## BASP1 – Brain abundant membrane attached signal protein 1, Canis lupus [J9NT73]

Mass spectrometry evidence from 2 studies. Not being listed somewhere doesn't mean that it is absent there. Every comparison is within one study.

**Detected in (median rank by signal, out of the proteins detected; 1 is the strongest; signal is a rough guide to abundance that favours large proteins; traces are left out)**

- cerebrospinal fluid  rank 350 of 1000 (1 study)

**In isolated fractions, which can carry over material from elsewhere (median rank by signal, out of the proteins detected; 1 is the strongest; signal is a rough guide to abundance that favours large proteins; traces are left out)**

- dog uterine stromal cells, extracellular vesicles  rank 300 of 2200 (1 study)
- cerebrospinal fluid, extracellular vesicles  rank 320 of 1300 (1 study)

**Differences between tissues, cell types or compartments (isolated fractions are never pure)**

- SEC fraction 3 vs SEC fraction 4, in pooled cerebrospinal fluid from dogs: 8.7× higher (n=3)